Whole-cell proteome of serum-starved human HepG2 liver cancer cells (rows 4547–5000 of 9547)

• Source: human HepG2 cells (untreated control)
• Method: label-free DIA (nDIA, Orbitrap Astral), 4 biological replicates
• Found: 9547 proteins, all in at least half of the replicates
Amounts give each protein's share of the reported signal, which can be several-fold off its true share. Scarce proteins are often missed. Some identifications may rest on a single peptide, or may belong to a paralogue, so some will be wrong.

UBR2 (E3 ubiquitin-protein ligase UBR2): 21 ppm; VPS37A (Vacuolar protein sorting-associated protein 37A): 21 ppm; NABP1 (SOSS complex subunit B2): 20 ppm; SNX12 (Sorting nexin-12): 20 ppm; FARS2 (Phenylalanine--tRNA ligase, mitochondrial): 20 ppm; MED13L (Mediator of RNA polymerase II transcription subunit 13-like): 20 ppm; CMIP (C-Maf-inducing protein): 20 ppm; KYNU (Kynureninase): 20 ppm; GNG10 (Guanine nucleotide-binding protein G(I)/G(S)/G(O) subunit gamma-10): 20 ppm; UNG (Uracil-DNA glycosylase): 20 ppm; MGRN1 (E3 ubiquitin-protein ligase MGRN1): 20 ppm; ABCC5 (ATP-binding cassette sub-family C member 5): 20 ppm; PLXNA1 (Plexin-A1): 20 ppm; MLKL (Mixed lineage kinase domain-like protein): 20 ppm; ACBD5 (Acyl-CoA-binding domain-containing protein 5): 20 ppm; INTS5 (Integrator complex subunit 5): 20 ppm; NLRP1 (NACHT, LRR and PYD domains-containing protein 1): 20 ppm; BAIAP2L1 (BAR/IMD domain-containing adapter protein 2-like 1): 20 ppm; WIZ (Protein Wiz): 20 ppm; CREB1 (Cyclic AMP-responsive element-binding protein 1): 20 ppm; POLE4 (DNA polymerase epsilon subunit 4): 20 ppm; LRRC8A (Volume-regulated anion channel subunit LRRC8A): 20 ppm.
DPH1 (2-(3-amino-3-carboxypropyl)histidine synthase subunit 1): 20 ppm; ZNF830 (Zinc finger protein 830): 20 ppm; DAB2IP (Disabled homolog 2-interacting protein): 20 ppm; UHRF1 (E3 ubiquitin-protein ligase UHRF1): 20 ppm; RAB11FIP1 (Rab11 family-interacting protein 1): 20 ppm; NFATC2IP (NFATC2-interacting protein): 20 ppm; SMARCD1 (SWI/SNF-related matrix-associated actin-dependent regulator of chromatin subfamily D member 1): 20 ppm; DAAM1 (Disheveled-associated activator of morphogenesis 1): 20 ppm; MAP7D1 (MAP7 domain-containing protein 1): 20 ppm; KAT7 (Histone acetyltransferase KAT7): 20 ppm; KIFAP3 (Kinesin-associated protein 3): 20 ppm; PON3 (Serum paraoxonase/lactonase 3): 20 ppm; ZNF512B (Zinc finger protein 512B): 20 ppm; APAF1 (Apoptotic protease-activating factor 1): 20 ppm; SPATS2 (Spermatogenesis-associated serine-rich protein 2): 20 ppm; IFNGR1 (Interferon gamma receptor 1): 20 ppm; CLDN1 (Claudin-1): 20 ppm; ZC3H4 (Zinc finger CCCH domain-containing protein 4): 20 ppm; ATP2C1 (Calcium-transporting ATPase type 2C member 1): 20 ppm; MYLK (Myosin light chain kinase, smooth muscle): 20 ppm; TCEAL4 (Transcription elongation factor A protein-like 4): 20 ppm; BAG5 (BAG family molecular chaperone regulator 5): 20 ppm.
SLC39A10 (Zinc transporter ZIP10): 20 ppm; PALM (Paralemmin-1): 20 ppm; B3GALT6 (Beta-1,3-galactosyltransferase 6): 20 ppm; ARID3A (AT-rich interactive domain-containing protein 3A): 20 ppm; WDR89 (WD repeat-containing protein 89): 20 ppm; RXRA (Retinoic acid receptor RXR-alpha): 20 ppm; GPX2 (Glutathione peroxidase 2): 20 ppm; PLCB1 (1-phosphatidylinositol 4,5-bisphosphate phosphodiesterase beta-1): 20 ppm; DNAJC12 (DnaJ homolog subfamily C member 12): 20 ppm; UBP1 (Upstream-binding protein 1): 20 ppm; PPP1R11 (E3 ubiquitin-protein ligase PPP1R11): 20 ppm; NUB1 (NEDD8 ultimate buster 1): 20 ppm; FNBP1L (Formin-binding protein 1-like): 20 ppm; SH2D4A (SH2 domain-containing protein 4A): 20 ppm; ENDOG (Endonuclease G, mitochondrial): 20 ppm; RXRB (Retinoic acid receptor RXR-beta): 20 ppm; SUMF1 (Formylglycine-generating enzyme): 20 ppm; DGLUCY (D-glutamate cyclase, mitochondrial): 20 ppm; FHL3 (Four and a half LIM domains protein 3): 20 ppm; FIBP (Acidic fibroblast growth factor intracellular-binding protein): 20 ppm; BUD23 (18S rRNA (guanine-N(7))-methyltransferase): 20 ppm; TLE3 (Transducin-like enhancer protein 3): 20 ppm.
MCTP1 (Multiple C2 and transmembrane domain-containing protein 1): 20 ppm; ZDHHC13 (Palmitoyltransferase ZDHHC13): 20 ppm; GNG7 (Guanine nucleotide-binding protein G(I)/G(S)/G(O) subunit gamma-7): 20 ppm; AP4S1 (AP-4 complex subunit sigma-1): 20 ppm; TMEM70 (Transmembrane protein 70, mitochondrial): 20 ppm; MBNL2 (Muscleblind-like protein 2): 20 ppm; TRPC5 (Short transient receptor potential channel 5): 20 ppm; TTI1 (TELO2-interacting protein 1 homolog): 20 ppm; EIF1AD (Probable RNA-binding protein EIF1AD): 20 ppm; BICD2 (Protein bicaudal D homolog 2): 20 ppm; KLHL14 (Kelch-like protein 14): 20 ppm; MALT1 (Mucosa-associated lymphoid tissue lymphoma translocation protein 1): 20 ppm; MTARC2 (Mitochondrial amidoxime reducing component 2): 20 ppm; AHNAK2 (Protein AHNAK2): 20 ppm; NKD1 (Protein naked cuticle homolog 1): 20 ppm; MAU2 (MAU2 chromatid cohesion factor homolog): 20 ppm; ATE1 (Arginyl-tRNA--protein transferase 1): 20 ppm; QRSL1 (Glutamyl-tRNA(Gln) amidotransferase subunit A, mitochondrial): 20 ppm; AFG2B (ATPase family gene 2 protein homolog B): 20 ppm; CCNH (Cyclin-H): 20 ppm; RRAGC (Ras-related GTP-binding protein C): 20 ppm; MED30 (Mediator of RNA polymerase II transcription subunit 30): 20 ppm.
SCRN2 (Secernin-2): 20 ppm; NIPBL (Nipped-B-like protein): 20 ppm; MED4 (Mediator of RNA polymerase II transcription subunit 4): 20 ppm; TARBP2 (RISC-loading complex subunit TARBP2): 20 ppm; COA1 (Cytochrome c oxidase assembly factor 1 homolog): 20 ppm; GCFC2 (Intron Large complex component GCFC2): 20 ppm; GPATCH4 (G patch domain-containing protein 4): 20 ppm; ITM2A (Integral membrane protein 2A): 20 ppm; FEZ2 (Fasciculation and elongation protein zeta-2): 20 ppm; MED14 (Mediator of RNA polymerase II transcription subunit 14): 20 ppm; SMIM1 (Small integral membrane protein 1): 20 ppm; SNX7 (Sorting nexin-7): 20 ppm; PCF11 (Pre-mRNA cleavage complex 2 protein Pcf11): 19 ppm; HECTD3 (E3 ubiquitin-protein ligase HECTD3): 19 ppm; DNAJB12 (DnaJ homolog subfamily B member 12): 19 ppm; PTPRG (Receptor-type tyrosine-protein phosphatase gamma): 19 ppm; FADD (FAS-associated death domain protein): 19 ppm; POLG (DNA polymerase subunit gamma-1): 19 ppm; FANCI (Fanconi anemia group I protein): 19 ppm; ZMIZ2 (Zinc finger MIZ domain-containing protein 2): 19 ppm; OXR1 (Oxidation resistance protein 1): 19 ppm; SNIP1 (Smad nuclear-interacting protein 1): 19 ppm.
TRIM24 (Transcription intermediary factor 1-alpha): 19 ppm; OCLN (Occludin): 19 ppm; SGF29 (SAGA-associated factor 29): 19 ppm; HERPUD1 (Homocysteine-responsive endoplasmic reticulum-resident ubiquitin-like domain member 1 protein): 19 ppm; NAXD (ATP-dependent (S)-NAD(P)H-hydrate dehydratase): 19 ppm; SCML2 (Sex comb on midleg-like protein 2): 19 ppm; TMEM126B (Complex I assembly factor TMEM126B, mitochondrial): 19 ppm; TNRC18 (Trinucleotide repeat-containing gene 18 protein): 19 ppm; LAMC3 (Laminin subunit gamma-3): 19 ppm; ASGR1 (Asialoglycoprotein receptor 1): 19 ppm; ERBB4 (Receptor tyrosine-protein kinase erbB-4): 19 ppm; TDP1 (Tyrosyl-DNA phosphodiesterase 1): 19 ppm; PTPRD (Receptor-type tyrosine-protein phosphatase delta): 19 ppm; HELZ (Probable helicase with zinc finger domain): 19 ppm; MICAL1 ([F-actin]-monooxygenase MICAL1): 19 ppm; GON7 (EKC/KEOPS complex subunit GON7): 19 ppm; CANT1 (Soluble calcium-activated nucleotidase 1): 19 ppm; MT-CO3 (Cytochrome c oxidase subunit 3): 19 ppm; RABEP1 (Rab GTPase-binding effector protein 1): 19 ppm; C1orf52 (UPF0690 protein C1orf52): 19 ppm; MOCOS (Molybdenum cofactor sulfurase): 19 ppm; CELF2 (CUGBP Elav-like family member 2): 19 ppm.
PDZD11 (PDZ domain-containing protein 11): 19 ppm; HKDC1 (Hexokinase HKDC1): 19 ppm; SH3BP1 (SH3 domain-binding protein 1): 19 ppm; ESRRB (Steroid hormone receptor ERR2): 19 ppm; NEK7 (Serine/threonine-protein kinase Nek7): 19 ppm; MRS2 (Magnesium transporter MRS2 homolog, mitochondrial): 19 ppm; DHFR (Dihydrofolate reductase): 19 ppm; CCDC97 (Coiled-coil domain-containing protein 97): 19 ppm; NSMCE4A (Non-structural maintenance of chromosomes element 4 homolog A): 19 ppm; AP1S3 (AP-1 complex subunit sigma-3): 19 ppm; TRIM56 (E3 ubiquitin-protein ligase TRIM56): 19 ppm; USP40 (Ubiquitin carboxyl-terminal hydrolase 40): 19 ppm; AGAP3 (Arf-GAP with GTPase, ANK repeat and PH domain-containing protein 3): 19 ppm; RTF2 (Replication termination factor 2): 19 ppm; ASCC1 (Activating signal cointegrator 1 complex subunit 1): 19 ppm; SAP130 (Histone deacetylase complex subunit SAP130): 19 ppm; TBPL1 (TATA box-binding protein-like 1): 19 ppm; VPS11 (Vacuolar protein sorting-associated protein 11 homolog): 19 ppm; TMEM106B (Transmembrane protein 106B): 19 ppm; PPM1H (Protein phosphatase 1H): 19 ppm; PDK3 ([Pyruvate dehydrogenase (acetyl-transferring)] kinase isozyme 3, mitochondrial): 19 ppm; CNPY4 (Protein canopy homolog 4): 19 ppm.
PIKFYVE (1-phosphatidylinositol 3-phosphate 5-kinase): 19 ppm; ITPR1 (Inositol 1,4,5-trisphosphate-gated calcium channel ITPR1): 19 ppm; SYNE2 (Nesprin-2): 19 ppm; DPY19L1 (Protein C-mannosyl-transferase DPY19L1): 19 ppm; ARRB2 (Beta-arrestin-2): 19 ppm; BTN2A1 (Butyrophilin subfamily 2 member A1): 19 ppm; USP36 (Ubiquitin carboxyl-terminal hydrolase 36): 19 ppm; RPL22L1 (Ribosomal protein eL22-like): 19 ppm; SLC26A6 (Solute carrier family 26 member 6): 19 ppm; IKBKG (NF-kappa-B essential modulator): 19 ppm; MTHFR (Methylenetetrahydrofolate reductase (NADPH)): 19 ppm; TMEM167B (Protein kish-B): 19 ppm; PALMD (Palmdelphin): 19 ppm; INTS6 (Integrator complex subunit 6): 19 ppm; TRIM15 (E3 ubiquitin-protein ligase TRIM15): 19 ppm; TYW5 (tRNA wybutosine-synthesizing protein 5): 19 ppm; CNTRL (Centriolin): 19 ppm; NXT1 (NTF2-related export protein 1): 19 ppm; UBR7 (Putative E3 ubiquitin-protein ligase UBR7): 19 ppm; IL18 (Interleukin-18): 19 ppm; SCRN3 (Secernin-3): 19 ppm; MTHFSD (Methenyltetrahydrofolate synthase domain-containing protein): 19 ppm.
ADAP2 (Arf-GAP with dual PH domain-containing protein 2): 19 ppm; GLTPD2 (Glycolipid transfer protein domain-containing protein 2): 19 ppm; VPS13D (Intermembrane lipid transfer protein VPS13D): 19 ppm; PDLIM2 (PDZ and LIM domain protein 2): 19 ppm; ACAD8 (Isobutyryl-CoA dehydrogenase, mitochondrial): 19 ppm; MAP3K4 (Mitogen-activated protein kinase kinase kinase 4): 19 ppm; KEAP1 (Kelch-like ECH-associated protein 1): 19 ppm; CC2D1A (Coiled-coil and C2 domain-containing protein 1A): 19 ppm; TBX3 (T-box transcription factor TBX3): 19 ppm; PEX1 (Peroxisomal ATPase PEX1): 19 ppm; GABPB2 (GA-binding protein subunit beta-2): 19 ppm; APTX (Aprataxin): 19 ppm; SRGAP2 (SLIT-ROBO Rho GTPase-activating protein 2): 19 ppm; PHACTR4 (Phosphatase and actin regulator 4): 19 ppm; TGFBI (Transforming growth factor-beta-induced protein ig-h3): 19 ppm; VPS33A (Vacuolar protein sorting-associated protein 33A): 19 ppm; SYVN1 (E3 ubiquitin-protein ligase synoviolin): 19 ppm; MSTO1 (Protein misato homolog 1): 19 ppm; LUZP1 (Leucine zipper protein 1): 19 ppm; RNGTT (mRNA-capping enzyme): 19 ppm; POLR3D (DNA-directed RNA polymerase III subunit RPC4): 19 ppm; IRF2 (Interferon regulatory factor 2): 19 ppm.
SMARCAD1 (SWI/SNF-related matrix-associated actin-dependent regulator of chromatin subfamily A containing DEAD/H box 1): 19 ppm; RPP25L (Ribonuclease P protein subunit p25-like protein): 19 ppm; RANBP10 (Ran-binding protein 10): 19 ppm; TGFBRAP1 (Transforming growth factor-beta receptor-associated protein 1): 19 ppm; WDR81 (WD repeat-containing protein 81): 19 ppm; STX8 (Syntaxin-8): 19 ppm; LPGAT1 (Acyl-CoA:lysophosphatidylglycerol acyltransferase 1): 19 ppm; TDRD7 (Tudor domain-containing protein 7): 19 ppm; UBE2B (Ubiquitin-conjugating enzyme E2 B): 19 ppm; MT-ND2 (NADH-ubiquinone oxidoreductase chain 2): 19 ppm; GNL3L (Guanine nucleotide-binding protein-like 3-like protein): 19 ppm; WDHD1 (WD repeat and HMG-box DNA-binding protein 1): 19 ppm; CC2D1B (Coiled-coil and C2 domain-containing protein 1B): 19 ppm; UBE2Q2 (Ubiquitin-conjugating enzyme E2 Q2): 19 ppm; TRAPPC12 (Trafficking protein particle complex subunit 12): 19 ppm; PSMB10 (Proteasome subunit beta type-10): 19 ppm; TMF1 (TATA element modulatory factor): 18 ppm; DHRS3 (Short-chain dehydrogenase/reductase 3): 18 ppm; PLCH2 (1-phosphatidylinositol 4,5-bisphosphate phosphodiesterase eta-2): 18 ppm; DESI1 (Desumoylating isopeptidase 1): 18 ppm; PPP4R2 (Serine/threonine-protein phosphatase 4 regulatory subunit 2): 18 ppm; CLMN (Calmin): 18 ppm.
PHF10 (PHD finger protein 10): 18 ppm; BOD1L1 (Biorientation of chromosomes in cell division protein 1-like 1): 18 ppm; RAB2B (Ras-related protein Rab-2B): 18 ppm; POMP (Proteasome maturation protein): 18 ppm; JAK2 (Tyrosine-protein kinase JAK2): 18 ppm; CCN2 (CCN family member 2): 18 ppm; ATRN (Attractin): 18 ppm; KTI12 (Protein KTI12 homolog): 18 ppm; BUD13 (BUD13 homolog): 18 ppm; ISCU (Iron-sulfur cluster assembly enzyme ISCU): 18 ppm; MRPS21 (Small ribosomal subunit protein bS21m): 18 ppm; MOCS3 (Adenylyltransferase and sulfurtransferase MOCS3): 18 ppm; EEF2K (Eukaryotic elongation factor 2 kinase): 18 ppm; VPS53 (Vacuolar protein sorting-associated protein 53 homolog): 18 ppm; TGS1 (Trimethylguanosine synthase): 18 ppm; SYF2 (Pre-mRNA-splicing factor SYF2): 18 ppm; ITCH (E3 ubiquitin-protein ligase Itchy homolog): 18 ppm; SLC4A2 (Anion exchange protein 2): 18 ppm; WDR45B (WD repeat domain phosphoinositide-interacting protein 3): 18 ppm; MAPKAPK2 (MAP kinase-activated protein kinase 2): 18 ppm; NEPRO (Nucleolus and neural progenitor protein): 18 ppm; SLC20A1 (Sodium-dependent phosphate transporter 1): 18 ppm.
LRSAM1 (E3 ubiquitin-protein ligase LRSAM1): 18 ppm; NCOA4 (Nuclear receptor coactivator 4): 18 ppm; POLR2J2 (DNA-directed RNA polymerase II subunit RPB11-b1): 18 ppm; RIMOC1 (RAB7A-interacting MON1-CCZ1 complex subunit 1): 18 ppm; SVIP (Small VCP/p97-interacting protein): 18 ppm; COMMD1 (COMM domain-containing protein 1): 18 ppm; DICER1 (Endoribonuclease Dicer): 18 ppm; EMC6 (ER membrane protein complex subunit 6): 18 ppm; ZFP91 (E3 ubiquitin-protein ligase ZFP91): 18 ppm; ZNF787 (Zinc finger protein 787): 18 ppm; LRP2 (Low-density lipoprotein receptor-related protein 2): 18 ppm; TMEM192 (Transmembrane protein 192): 18 ppm; CNOT11 (CCR4-NOT transcription complex subunit 11): 18 ppm; NFATC2 (Nuclear factor of activated T-cells, cytoplasmic 2): 18 ppm; GCKR (Glucokinase regulatory protein): 18 ppm; GSTT2 (Glutathione S-transferase theta-2): 18 ppm; SMAD1 (Mothers against decapentaplegic homolog 1): 18 ppm; KIF3A (Kinesin-like protein KIF3A): 18 ppm; GXYLT1 (Glucoside xylosyltransferase 1): 18 ppm; PTGFRN (Prostaglandin F2 receptor negative regulator): 18 ppm; RNF123 (E3 ubiquitin-protein ligase RNF123): 18 ppm; CTSK (Cathepsin K): 18 ppm.
NKAP (NF-kappa-B-activating protein): 18 ppm; C1orf122 (Uncharacterized protein C1orf122): 18 ppm; GET1 (Guided entry of tail-anchored proteins factor 1): 18 ppm; BCAS3 (BCAS3 microtubule associated cell migration factor): 18 ppm; URI1 (Unconventional prefoldin RPB5 interactor 1): 18 ppm; SNX8 (Sorting nexin-8): 18 ppm; GABARAPL1 (Gamma-aminobutyric acid receptor-associated protein-like 1): 18 ppm; WDR48 (WD repeat-containing protein 48): 18 ppm; FER (Tyrosine-protein kinase Fer): 18 ppm; ACAD10 (Acyl-CoA dehydrogenase family member 10): 18 ppm; MAPK13 (Mitogen-activated protein kinase 13): 18 ppm; COMMD5 (COMM domain-containing protein 5): 18 ppm; LAMA3 (Laminin subunit alpha-3): 18 ppm; JAGN1 (Protein jagunal homolog 1): 18 ppm; AFF4 (AF4/FMR2 family member 4): 18 ppm; SETD1A (Histone-lysine N-methyltransferase SETD1A): 18 ppm; CST3 (Cystatin-C): 18 ppm; THG1L (Probable tRNA(His) guanylyltransferase): 18 ppm; RHPN2 (Rhophilin-2): 18 ppm; TMEM87B (Transmembrane protein 87B): 18 ppm; TRAF6 (TNF receptor-associated factor 6): 18 ppm; MMS22L (Protein MMS22-like): 18 ppm.
CDH1 (Cadherin-1): 18 ppm; UQCC2 (Ubiquinol-cytochrome c reductase complex assembly factor 2): 18 ppm; MRPL35 (Large ribosomal subunit protein bL35m): 18 ppm; IFRD1 (Interferon-related developmental regulator 1): 18 ppm; FRYL (Protein furry homolog-like): 18 ppm; KIDINS220 (Kinase D-interacting substrate of 220 kDa): 18 ppm; ZNG1A (Zinc-regulated GTPase metalloprotein activator 1A): 18 ppm; POLR3F (DNA-directed RNA polymerase III subunit RPC6): 18 ppm; ERAP2 (Endoplasmic reticulum aminopeptidase 2): 18 ppm; HLCS (Biotin--protein ligase): 18 ppm; AAK1 (AP2-associated protein kinase 1): 18 ppm; PPP2R5A (Serine/threonine-protein phosphatase 2A 56 kDa regulatory subunit alpha isoform): 18 ppm; TRIM26 (Tripartite motif-containing protein 26): 18 ppm; TCIRG1 (V-type proton ATPase 116 kDa subunit a 3): 18 ppm; SLC12A9 (Solute carrier family 12 member 9): 18 ppm; MTERF3 (Transcription termination factor 3, mitochondrial): 18 ppm; L3HYPDH (Trans-3-hydroxy-L-proline dehydratase): 18 ppm; PYGO2 (Pygopus homolog 2): 18 ppm; ZZEF1 (Zinc finger ZZ-type and EF-hand domain-containing protein 1): 18 ppm; PDCD2L (Programmed cell death protein 2-like): 18 ppm; STX18 (Syntaxin-18): 18 ppm; WDR5B (WD repeat-containing protein 5B): 18 ppm.
TAOK3 (Serine/threonine-protein kinase TAO3): 18 ppm; MTMR12 (Myotubularin-related protein 12): 18 ppm; L1CAM (Neural cell adhesion molecule L1): 18 ppm; ADO (2-aminoethanethiol dioxygenase): 18 ppm; TMBIM6 (Bax inhibitor 1): 18 ppm; NUDT15 (Nucleotide triphosphate diphosphatase NUDT15): 18 ppm; PROS1 (Vitamin K-dependent protein S): 18 ppm; NDUFA1 (NADH dehydrogenase [ubiquinone] 1 alpha subcomplex subunit 1): 18 ppm; ATMIN (ATM interactor): 18 ppm; MCEE (Methylmalonyl-CoA epimerase, mitochondrial): 18 ppm; DOLK (Dolichol kinase): 18 ppm; DHX34 (Probable ATP-dependent RNA helicase DHX34): 18 ppm; GINS1 (DNA replication complex GINS protein PSF1): 18 ppm; MPRIP (Myosin phosphatase Rho-interacting protein): 18 ppm; KIF1A (Kinesin-like protein KIF1A): 18 ppm; PTAR1 (Protein prenyltransferase alpha subunit repeat-containing protein 1): 18 ppm; CTU1 (Cytoplasmic tRNA 2-thiolation protein 1): 18 ppm; SLC2A10 (Solute carrier family 2, facilitated glucose transporter member 10): 18 ppm; PNPLA4 (Patatin-like phospholipase domain-containing protein 4): 18 ppm; KMT2B (Histone-lysine N-methyltransferase 2B): 18 ppm; ETFRF1 (Electron transfer flavoprotein regulatory factor 1): 18 ppm; NCOR1 (Nuclear receptor corepressor 1): 18 ppm.
GASK1B (Golgi-associated kinase 1B): 18 ppm; PPL (Periplakin): 18 ppm; UQCR11 (Cytochrome b-c1 complex subunit 10): 18 ppm; KYAT1 (Kynurenine--oxoglutarate transaminase 1): 17 ppm; MGAT4A (Alpha-1,3-mannosyl-glycoprotein 4-beta-N-acetylglucosaminyltransferase A): 17 ppm; IRAK1 (Interleukin-1 receptor-associated kinase 1): 17 ppm; ANK3 (Ankyrin-3): 17 ppm; TEFM (Transcription elongation factor, mitochondrial): 17 ppm; GTPBP3 (5-taurinomethyluridine-[tRNA] synthase subunit GTPB3, mitochondrial): 17 ppm; MTERF4 (Transcription termination factor 4, mitochondrial): 17 ppm; TRIM4 (E3 ubiquitin-protein ligase TRIM4): 17 ppm; COMMD7 (COMM domain-containing protein 7): 17 ppm; TBCEL (Tubulin-specific chaperone cofactor E-like protein): 17 ppm; COA4 (Cytochrome c oxidase assembly factor 4 homolog, mitochondrial): 17 ppm; C2 (Complement C2): 17 ppm; NR5A1 (Steroidogenic factor 1): 17 ppm; PLEKHA5 (Pleckstrin homology domain-containing family A member 5): 17 ppm; TMUB1 (Transmembrane and ubiquitin-like domain-containing protein 1): 17 ppm; GGA3 (ADP-ribosylation factor-binding protein GGA3): 17 ppm; SORBS2 (Sorbin and SH3 domain-containing protein 2): 17 ppm; TPRG1L (Tumor protein p63-regulated gene 1-like protein): 17 ppm; SLC25A17 (Peroxisomal membrane protein PMP34): 17 ppm.
TRAPPC13 (Trafficking protein particle complex subunit 13): 17 ppm; SLU7 (Pre-mRNA-splicing factor SLU7): 17 ppm; CNBP (CCHC-type zinc finger nucleic acid binding protein): 17 ppm; TAF2 (Transcription initiation factor TFIID subunit 2): 17 ppm; POLD2 (DNA polymerase delta subunit 2): 17 ppm; ENDOD1 (Endonuclease domain-containing 1 protein): 17 ppm; MYO1G (Unconventional myosin-Ig): 17 ppm; KIF23 (Kinesin-like protein KIF23): 17 ppm; LHPP (Phospholysine phosphohistidine inorganic pyrophosphate phosphatase): 17 ppm; RELCH (RAB11-binding protein RELCH): 17 ppm; TSC22D1 (TSC22 domain family protein 1): 17 ppm; TRAPPC11 (Trafficking protein particle complex subunit 11): 17 ppm; PDE6D (Retinal rod rhodopsin-sensitive cGMP 3',5'-cyclic phosphodiesterase subunit delta): 17 ppm; RAPH1 (Ras-associated and pleckstrin homology domains-containing protein 1): 17 ppm; INPP5D (Phosphatidylinositol 3,4,5-trisphosphate 5-phosphatase 1): 17 ppm; ZNF346 (Zinc finger protein 346): 17 ppm; ERCC4 (DNA repair endonuclease XPF): 17 ppm; CHDH (Choline dehydrogenase, mitochondrial): 17 ppm; CENPA (Histone H3-like centromeric protein A): 17 ppm; CNNM4 (Metal transporter CNNM4): 17 ppm; DERPC (Decreased expression in renal and prostate cancer protein): 17 ppm; SURF1 (Surfeit locus protein 1): 17 ppm.
EP400 (E1A-binding protein p400): 17 ppm; FAM3B (Protein FAM3B): 17 ppm; GPX7 (Glutathione peroxidase 7): 17 ppm; CYP4F11 (Cytochrome P450 4F11): 17 ppm; CDR2 (Cerebellar degeneration-related protein 2): 17 ppm; ZC3H7A (Zinc finger CCCH domain-containing protein 7A): 17 ppm; GTF2H2 (General transcription factor IIH subunit 2): 17 ppm; SCAF11 (Protein SCAF11): 17 ppm; VPS72 (Vacuolar protein sorting-associated protein 72 homolog): 17 ppm; DUS2 (tRNA-dihydrouridine(20) synthase [NAD(P)+]-like): 17 ppm; TENT4B (Terminal nucleotidyltransferase 4B): 17 ppm; KDM3A (Lysine-specific demethylase 3A): 17 ppm; NEDD4 (E3 ubiquitin-protein ligase NEDD4): 17 ppm; NUDT10 (Diphosphoinositol polyphosphate phosphohydrolase 3-alpha): 17 ppm; RNASEH2B (Ribonuclease H2 subunit B): 17 ppm; PXN (Paxillin): 17 ppm; TMED8 (Protein TMED8): 17 ppm; ATXN3 (Ataxin-3): 17 ppm; EBAG9 (Receptor-binding cancer antigen expressed on SiSo cells): 17 ppm; ELF1 (ETS-related transcription factor Elf-1): 17 ppm; ERBB3 (Receptor tyrosine-protein kinase erbB-3): 17 ppm; SIL1 (Nucleotide exchange factor SIL1): 17 ppm.
TMEM135 (Transmembrane protein 135): 17 ppm; DMAC2 (Distal membrane-arm assembly complex protein 2): 17 ppm; SPAST (Spastin): 17 ppm; SYNJ1 (Synaptojanin-1): 17 ppm; UBIAD1 (UbiA prenyltransferase domain-containing protein 1): 17 ppm; PMS1 (PMS1 protein homolog 1): 17 ppm; MLST8 (Target of rapamycin complex subunit LST8): 17 ppm; RAPGEF6 (Rap guanine nucleotide exchange factor 6): 17 ppm; SLC35B4 (Nucleotide sugar transporter SLC35B4): 17 ppm; FHIP2A (FHF complex subunit HOOK interacting protein 2A): 17 ppm; SLC6A14 (Sodium- and chloride-dependent neutral and basic amino acid transporter B(0+)): 17 ppm; MSMO1 (Methylsterol monooxygenase 1): 17 ppm; NBEAL1 (Neurobeachin-like protein 1): 17 ppm; RBM6 (RNA-binding protein 6): 17 ppm; MRGBP (MRG/MORF4L-binding protein): 17 ppm; SCAF1 (Splicing factor, arginine/serine-rich 19): 17 ppm; URGCP (Up-regulator of cell proliferation): 17 ppm; SMAD3 (Mothers against decapentaplegic homolog 3): 17 ppm; SEMA4C (Semaphorin-4C): 17 ppm; KIF3B (Kinesin-like protein KIF3B): 17 ppm; SELENOF (Selenoprotein F): 17 ppm; AKAP13 (A-kinase anchor protein 13): 17 ppm.
SMARCA2 (SWI/SNF-related matrix-associated actin-dependent regulator of chromatin subfamily A member 2): 17 ppm; SPTY2D1 (Protein SPT2 homolog): 17 ppm; CRELD2 (Protein disulfide isomerase CRELD2): 17 ppm; TCEA3 (Transcription elongation factor A protein 3): 17 ppm; NUDT8 (Mitochondrial coenzyme A diphosphatase NUDT8): 17 ppm; NDUFB2 (NADH dehydrogenase [ubiquinone] 1 beta subcomplex subunit 2, mitochondrial): 17 ppm; HEATR5A (HEAT repeat-containing protein 5A): 17 ppm; ADAMTSL1 (ADAMTS-like protein 1): 17 ppm; VMP1 (Vacuole membrane protein 1): 17 ppm; MICALL1 (MICAL-like protein 1): 17 ppm; PLEKHF2 (Pleckstrin homology domain-containing family F member 2): 17 ppm; TCP11L1 (T-complex protein 11-like protein 1): 17 ppm; LPCAT4 (Lysophospholipid acyltransferase LPCAT4): 17 ppm; GATC (Glutamyl-tRNA(Gln) amidotransferase subunit C, mitochondrial): 17 ppm; NOS1AP (Carboxyl-terminal PDZ ligand of neuronal nitric oxide synthase protein): 17 ppm; C1GALT1 (Glycoprotein-N-acetylgalactosamine 3-beta-galactosyltransferase 1): 17 ppm; GALNS (N-acetylgalactosamine-6-sulfatase): 17 ppm; TRAPPC8 (Trafficking protein particle complex subunit 8): 17 ppm; OTUD4 (OTU domain-containing protein 4): 17 ppm; SPECC1L (Cytospin-A): 17 ppm; ARAF (Serine/threonine-protein kinase A-Raf): 17 ppm; SLC25A32 (Solute carrier family 25 member 32): 17 ppm.
NKIRAS2 (NF-kappa-B inhibitor-interacting Ras-like protein 2): 17 ppm; TMEM38B (Trimeric intracellular cation channel type B): 17 ppm; GPX4 (Phospholipid hydroperoxide glutathione peroxidase GPX4): 17 ppm; LDLRAP1 (Low density lipoprotein receptor adapter protein 1): 17 ppm; CLGN (Calmegin): 17 ppm; TRMT2A (tRNA (uracil-5-)-methyltransferase homolog A): 17 ppm; OSGEPL1 (tRNA N6-adenosine threonylcarbamoyltransferase, mitochondrial): 17 ppm; FAM241B (Protein FAM241B): 17 ppm; RSRC1 (Serine/Arginine-related protein 53): 17 ppm; ZNF598 (E3 ubiquitin-protein ligase ZNF598): 17 ppm; STAT2 (Signal transducer and activator of transcription 2): 17 ppm; TRMU (Mitochondrial tRNA-specific 2-thiouridylase 1): 17 ppm; RAB11FIP4 (Rab11 family-interacting protein 4): 17 ppm; ALG10 (Dol-P-Glc:Glc(2)Man(9)GlcNAc(2)-PP-Dol alpha-1,2-glucosyltransferase): 16 ppm.